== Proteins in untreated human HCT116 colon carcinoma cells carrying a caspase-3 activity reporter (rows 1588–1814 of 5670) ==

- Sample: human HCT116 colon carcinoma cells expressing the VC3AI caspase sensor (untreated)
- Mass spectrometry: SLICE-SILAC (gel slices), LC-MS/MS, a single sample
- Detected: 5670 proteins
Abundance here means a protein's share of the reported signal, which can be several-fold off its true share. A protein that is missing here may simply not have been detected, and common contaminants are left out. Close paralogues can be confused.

TATA-binding protein-associated factor 2N (TAF15): 71 ppm; Tubulin-folding cofactor B (TBCB): 70 ppm; Malignant T-cell-amplified sequence 1 (MCTS1): 70 ppm; WD repeat-containing protein 82 (WDR82): 70 ppm; Metallothionein-1E (MT1E/MT1M/MT1X/…): 70 ppm; Transmembrane protein 33 (TMEM33): 70 ppm; Focal adhesion kinase 1 (PTK2): 70 ppm; Transformation/transcription domain-associated protein (TRRAP): 70 ppm; Glutaredoxin-1 (GLRX): 70 ppm; Prolyl 4-hydroxylase subunit alpha-1 (P4HA1): 70 ppm; U4/U6 small nuclear ribonucleoprotein Prp31 (PRPF31): 69 ppm; Nucleoside diphosphate kinase 3 (NME3): 69 ppm; E3 ubiquitin-protein ligase BRE1B (RNF40): 69 ppm; Mannose-1-phosphate guanylyltransferase regulatory subunit alpha (GMPPA): 69 ppm; Clathrin light chain A (CLTA): 69 ppm; Echinoderm microtubule-associated protein-like 2 (EML2): 69 ppm; Protein HEXIM1 (HEXIM1): 69 ppm; Ragulator complex protein LAMTOR1 (LAMTOR1): 69 ppm; Lanosterol synthase (LSS): 69 ppm; Protein LSM12 (LSM12): 69 ppm; BRI3-binding protein (BRI3BP): 69 ppm; Rho GTPase-activating protein 1 (ARHGAP1): 69 ppm; ADP-ribosylation factor 6 (ARF6): 69 ppm; 7-dehydrocholesterol reductase (DHCR7): 69 ppm.
Isocitrate dehydrogenase [NADP], mitochondrial (IDH2): 69 ppm; Nucleoporin p54 (NUP54): 69 ppm; Vacuolar protein sorting-associated protein 26A (VPS26A): 69 ppm; Probable helicase senataxin (SETX): 68 ppm; Dedicator of cytokinesis protein 7 (DOCK7): 68 ppm; 3-hydroxyisobutyryl-CoA hydrolase, mitochondrial (HIBCH): 68 ppm; Fructose-2,6-bisphosphatase TIGAR (TIGAR): 68 ppm; Peptidylprolyl isomerase domain and WD repeat-containing protein 1 (PPWD1): 68 ppm; Oxysterol-binding protein-related protein 8 (OSBPL8): 68 ppm; Small ribosomal subunit protein mS23 (MRPS23): 68 ppm; UMP-CMP kinase (CMPK1): 68 ppm; Calcium homeostasis endoplasmic reticulum protein (CHERP): 68 ppm; Kanadaptin (SLC4A1AP): 68 ppm; DNA-directed RNA polymerase I subunit RPA1 (POLR1A): 68 ppm; ADP-ribosylation factor 5 (ARF5): 68 ppm; CUB domain-containing protein 1 (CDCP1): 68 ppm; DDB1- and CUL4-associated factor 13 (DCAF13): 68 ppm; Actin-like protein 6A (ACTL6A): 68 ppm; U6 snRNA-associated Sm-like protein LSm3 (LSM3): 68 ppm; Serine/arginine-rich splicing factor 10 (SRSF10): 67 ppm; Splicing factor 3A subunit 2 (SF3A2): 67 ppm; Glucosamine-6-phosphate deaminase 2 (GNPDA2): 67 ppm; Tumor susceptibility gene 101 protein (TSG101): 67 ppm; Signal peptidase complex catalytic subunit SEC11A (SEC11A): 67 ppm.
U6 snRNA-associated Sm-like protein LSm8 (LSM8): 67 ppm; U3 small nucleolar RNA-associated protein 25 homolog (UTP25): 67 ppm; Phosphoinositide 3-kinase adapter protein 1 (PIK3AP1): 67 ppm; tRNA (guanine(6)-N(2))-methyltransferase THUMP3 (THUMPD3): 67 ppm; Tyrosine-protein kinase CSK (CSK): 67 ppm; TIP41-like protein (TIPRL): 67 ppm; AP-3 complex subunit sigma-1 (AP3S1): 67 ppm; Phosphatidylinositol-3-phosphatase SAC1 (SACM1L): 67 ppm; Cytoplasmic dynein 1 intermediate chain 2 (DYNC1I2): 67 ppm; Ribosomal RNA processing protein 1 homolog A (RRP1): 67 ppm; Protein MIX23 (MIX23): 67 ppm; Synaptobrevin homolog YKT6 (YKT6): 67 ppm; Acetyl-CoA acetyltransferase, cytosolic (ACAT2): 67 ppm; DNA (cytosine-5)-methyltransferase 1 (DNMT1): 66 ppm; Elongation factor Ts, mitochondrial (TSFM): 66 ppm; Signal peptidase complex subunit 3 (SPCS3): 66 ppm; RNA polymerase II-associated protein 3 (RPAP3): 66 ppm; Protein S100-A10 (S100A10): 66 ppm; ATP synthase subunit epsilon-like protein, mitochondrial (ATP5F1EP2/ATP5F1E): 66 ppm; 1,4-alpha-glucan-branching enzyme (GBE1): 66 ppm; Cation-dependent mannose-6-phosphate receptor (M6PR): 66 ppm; Cleavage and polyadenylation specificity factor subunit 7 (CPSF7): 66 ppm; Nuclear inhibitor of protein phosphatase 1 (PPP1R8): 66 ppm; Protein phosphatase 1 regulatory subunit 7 (PPP1R7): 66 ppm.
Cytochrome b-c1 complex subunit 7 (UQCRB): 66 ppm; Notchless protein homolog 1 (NLE1): 66 ppm; Dual E2 ubiquitin-conjugating enzyme/E3 ubiquitin-protein ligase BIRC6 (BIRC6): 66 ppm; ADP-ribosylation factor-like protein 1 (ARL1): 66 ppm; Pre-mRNA-splicing factor SYF1 (XAB2): 66 ppm; Calcium load-activated calcium channel (TMCO1): 66 ppm; E3 ubiquitin-protein ligase UBR5 (UBR5): 66 ppm; Cdc42-interacting protein 4 (TRIP10): 66 ppm; Chromobox protein homolog 5 (CBX5): 66 ppm; Protein enabled homolog (ENAH): 65 ppm; Histone H1.10 (H1-10): 65 ppm; CCAAT/enhancer-binding protein zeta (CEBPZ): 65 ppm; ATP-dependent DNA helicase Q1 (RECQL): 65 ppm; Cytosolic purine 5'-nucleotidase (NT5C2): 65 ppm; Proteasome maturation protein (POMP): 65 ppm; Polymerase delta-interacting protein 3 (POLDIP3): 65 ppm; Glutamate--cysteine ligase regulatory subunit (GCLM): 65 ppm; Neuroguidin (NGDN): 65 ppm; Cap-specific mRNA (nucleoside-2'-O-)-methyltransferase 1 (CMTR1): 65 ppm; Nucleobindin-1 (NUCB1): 65 ppm; Small ribosomal subunit protein mS34 (MRPS34): 65 ppm; Mitochondrial glutamate carrier 1 (SLC25A22): 65 ppm; Deubiquitinase OTUD6B (OTUD6B): 65 ppm; Sulfotransferase 1A4 (SULT1A4/SULT1A3): 65 ppm.
Ubiquitin carboxyl-terminal hydrolase 24 (USP24): 64 ppm; Prefoldin subunit 6 (PFDN6): 64 ppm; Conserved oligomeric Golgi complex subunit 2 (COG2): 64 ppm; Glutamate--cysteine ligase catalytic subunit (GCLC): 64 ppm; Ribosome quality control complex subunit NEMF (NEMF): 64 ppm; Magnesium-dependent phosphatase 1 (MDP1): 63 ppm; Alpha-2-macroglobulin receptor-associated protein (LRPAP1): 63 ppm; Delta(3,5)-Delta(2,4)-dienoyl-CoA isomerase, mitochondrial (ECH1): 63 ppm; Adenylate kinase isoenzyme 1 (AK1): 63 ppm; Nucleolar complex protein 3 homolog (NOC3L): 63 ppm; Crooked neck-like protein 1 (CRNKL1): 63 ppm; Ubiquitin carboxyl-terminal hydrolase 11 (USP11): 63 ppm; Dihydroxyacetone phosphate acyltransferase (GNPAT): 63 ppm; 182 kDa tankyrase-1-binding protein (TNKS1BP1): 63 ppm; Four and a half LIM domains protein 2 (FHL2): 63 ppm; La-related protein 4 (LARP4): 63 ppm; Cell division cycle and apoptosis regulator protein 1 (CCAR1): 63 ppm; Cytoplasmic tRNA 2-thiolation protein 2 (CTU2): 63 ppm; Putative heat shock protein HSP 90-beta 4 (HSP90AB4P): 63 ppm; Dual specificity mitogen-activated protein kinase kinase 1 (MAP2K1): 63 ppm; Protein CutA (CUTA): 63 ppm; Muscleblind-like protein 1 (MBNL1): 62 ppm; Elongator complex protein 3 (ELP3): 62 ppm; Non-lysosomal glucosylceramidase (GBA2): 62 ppm.
RNA-binding protein PNO1 (PNO1): 62 ppm; WD repeat-containing protein 46 (WDR46): 62 ppm; Dynein light chain roadblock-type 1 (DYNLRB1/DYNLRB2): 62 ppm; sn-1-specific diacylglycerol lipase ABHD11 (ABHD11): 62 ppm; Zinc finger Ran-binding domain-containing protein 2 (ZRANB2): 62 ppm; Acyl-coenzyme A thioesterase 9, mitochondrial (ACOT9): 62 ppm; Ras-related protein R-Ras (RRAS): 62 ppm; Protein PBDC1 (PBDC1): 62 ppm; Damage-control phosphatase ARMT1 (ARMT1): 62 ppm; Serine palmitoyltransferase 2 (SPTLC2): 62 ppm; DNA polymerase epsilon catalytic subunit A (POLE): 62 ppm; PHD finger protein 6 (PHF6): 62 ppm; Actin-related protein 2/3 complex subunit 1B (ARPC1B): 62 ppm; Translin-associated protein X (TSNAX): 62 ppm; Electrogenic aspartate/glutamate antiporter SLC25A12, mitochondrial (SLC25A12): 62 ppm; Importin subunit alpha-3 (KPNA4): 62 ppm; Very-long-chain (3R)-3-hydroxyacyl-CoA dehydratase 3 (HACD3): 62 ppm; YLP motif-containing protein 1 (YLPM1): 62 ppm; CAAX prenyl protease 1 homolog (ZMPSTE24): 62 ppm; Retinol dehydrogenase 13 (RDH13): 62 ppm; mRNA cap guanine-N(7) methyltransferase (RNMT): 61 ppm; Heterogeneous nuclear ribonucleoprotein L-like (HNRNPLL): 61 ppm; Zinc finger protein 638 (ZNF638): 61 ppm; Cytochrome b-c1 complex subunit 6, mitochondrial (UQCRH): 61 ppm.
Pyrroline-5-carboxylate reductase 2 (PYCR2): 61 ppm; Protein HTATIP2 (HTATIP2): 61 ppm; Tyrosine-protein phosphatase non-receptor type 6 (PTPN6): 61 ppm; Cytosolic Fe-S cluster assembly factor NUBP2 (NUBP2): 61 ppm; RNA-binding protein 10 (RBM10): 61 ppm; Midasin (MDN1): 61 ppm; N-alpha-acetyltransferase 10 (NAA10): 61 ppm; Gephyrin (GPHN): 61 ppm; Transmembrane protein 214 (TMEM214): 61 ppm; Rho guanine nucleotide exchange factor 1 (ARHGEF1): 60 ppm; Sodium/potassium-transporting ATPase subunit beta-1 (ATP1B1): 60 ppm; Spermatid perinuclear RNA-binding protein (STRBP): 60 ppm; Regulator of nonsense transcripts 2 (UPF2): 60 ppm; Anamorsin (CIAPIN1): 60 ppm; Large subunit GTPase 1 homolog (LSG1): 60 ppm; Tetratricopeptide repeat protein 1 (TTC1): 60 ppm; Poly(A) RNA polymerase, mitochondrial (MTPAP): 60 ppm; Unconventional myosin-XVIIIa (MYO18A): 60 ppm; Dihydropyrimidinase-related protein 3 (DPYSL3): 60 ppm; Serine/threonine-protein kinase TBK1 (TBK1): 60 ppm; Tropomodulin-3 (TMOD3): 60 ppm; Cohesin subunit SA-2 (STAG2): 60 ppm; Double-strand-break repair protein rad21 homolog (RAD21): 60 ppm; Serine/arginine-rich splicing factor 5 (SRSF5): 60 ppm.
26S proteasome non-ATPase regulatory subunit 9 (PSMD9): 60 ppm; Fatty acyl-CoA reductase 1 (FAR1): 60 ppm; Protein scribble homolog (SCRIB): 59 ppm; AP-3 complex subunit mu-1 (AP3M1): 59 ppm; Receptor expression-enhancing protein 5 (REEP5): 59 ppm; Serine/threonine-protein phosphatase PP1-gamma catalytic subunit (PPP1CC): 59 ppm; Serine/threonine-protein phosphatase 2A 56 kDa regulatory subunit delta isoform (PPP2R5D): 59 ppm; Large ribosomal subunit protein mL44 (MRPL44): 59 ppm; V-type proton ATPase subunit E 1 (ATP6V1E1): 59 ppm; Ethylmalonyl-CoA decarboxylase (ECHDC1): 59 ppm; Protein mono-ADP-ribosyltransferase PARP14 (PARP14): 59 ppm; Rho-associated protein kinase 1 (ROCK1): 59 ppm; Rho guanine nucleotide exchange factor 2 (ARHGEF2): 59 ppm; Ankyrin repeat domain-containing protein 17 (ANKRD17): 59 ppm; Translation machinery-associated protein 16 (TMA16): 59 ppm; Disks large homolog 1 (DLG1): 59 ppm; Survival of motor neuron-related-splicing factor 30 (SMNDC1): 59 ppm; Cysteine and glycine-rich protein 1 (CSRP1): 59 ppm; Pre-mRNA-processing factor 17 (CDC40): 59 ppm; Paired amphipathic helix protein Sin3a (SIN3A): 58 ppm; Transcription elongation factor A protein 1 (TCEA1): 58 ppm; Ribose-5-phosphate isomerase (RPIA): 58 ppm; RNA polymerase II-associated factor 1 homolog (PAF1): 58 ppm; Peptidyl-prolyl cis-trans isomerase E (PPIE): 58 ppm.
Cytoplasmic 60S subunit biogenesis factor ZNF622 (ZNF622): 58 ppm; Prolyl 3-hydroxylase OGFOD1 (OGFOD1): 58 ppm; Serine/threonine-protein phosphatase 6 catalytic subunit (PPP6C): 58 ppm; Replication protein A 14 kDa subunit (RPA3): 58 ppm; PITH domain-containing protein 1 (PITHD1): 58 ppm; Lysine-specific histone demethylase 1A (KDM1A): 58 ppm; Pericentriolar material 1 protein (PCM1): 58 ppm; CCA tRNA nucleotidyltransferase 1, mitochondrial (TRNT1): 58 ppm; Small ubiquitin-related modifier 1 (SUMO1): 58 ppm; Serpin B6 (SERPINB6): 58 ppm; Leucine zipper protein 1 (LUZP1): 58 ppm; CLIP-associating protein 1 (CLASP1): 57 ppm; tRNA (guanine(27)-N(2))-dimethyltransferase (TRMT1L): 57 ppm; Actin-related protein 2/3 complex subunit 5 (ARPC5): 57 ppm; OCIA domain-containing protein 2 (OCIAD2): 57 ppm; Kinesin light chain 2 (KLC2): 57 ppm; U5 small nuclear ribonucleoprotein 40 kDa protein (SNRNP40): 57 ppm; 3-beta-hydroxysteroid-Delta(8),Delta(7)-isomerase (EBP): 57 ppm; p21-activated protein kinase-interacting protein 1 (PAK1IP1): 57 ppm; Small ribosomal subunit protein mS22 (MRPS22): 57 ppm; Pseudouridylate synthase 7 homolog (PUS7): 57 ppm; Importin subunit alpha-5 (KPNA1): 57 ppm; Protein LSM14 homolog A (LSM14A): 57 ppm; Gamma-glutamylcyclotransferase (GGCT): 57 ppm.
Probable ATP-dependent RNA helicase DDX10 (DDX10): 57 ppm; Nucleolar protein 16 (NOP16): 57 ppm; ADP-ribosylation factor-like protein 8B (ARL8B): 57 ppm; Spermine synthase (SMS): 57 ppm; Transport and Golgi organization protein 1 homolog (MIA3): 56 ppm; ATP-dependent RNA helicase DDX51 (DDX51): 56 ppm; La-related protein 4B (LARP4B): 56 ppm; Mitochondrial import receptor subunit TOM22 homolog (TOMM22): 56 ppm; BAR/IMD domain-containing adapter protein 2-like 1 (BAIAP2L1): 56 ppm; Myristoylated alanine-rich C-kinase substrate (MARCKS): 56 ppm; Disintegrin and metalloproteinase domain-containing protein 10 (ADAM10): 56 ppm.